== A0A3Q7H7R1 – Nascent polypeptide-associated complex subunit beta in Solanum lycopersicum ==

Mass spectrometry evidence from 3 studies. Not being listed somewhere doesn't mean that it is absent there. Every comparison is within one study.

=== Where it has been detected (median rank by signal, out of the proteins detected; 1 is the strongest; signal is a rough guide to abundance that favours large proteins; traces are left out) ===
- stamen: rank 270 of 2100 (1 study)

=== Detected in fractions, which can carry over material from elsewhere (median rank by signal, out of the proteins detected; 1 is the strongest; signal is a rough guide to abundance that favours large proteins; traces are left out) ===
- phloem exudate: rank 29 of 1900 (1 study)
- leaf, apoplast: rank 140 of 520 (1 study)